Title: SLIT3, Slit guidance ligand 3, Sus scrofa [ENSSSCP00000018024]

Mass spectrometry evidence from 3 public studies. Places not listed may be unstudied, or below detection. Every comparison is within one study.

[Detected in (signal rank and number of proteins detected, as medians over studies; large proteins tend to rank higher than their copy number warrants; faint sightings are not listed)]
right atrium  #2300 of 5200 (1 study)
left atrium  #2900 of 5200 (1 study)
lung  #4300 of 6100 (1 study)
pancreas  #4700 of 6900 (1 study)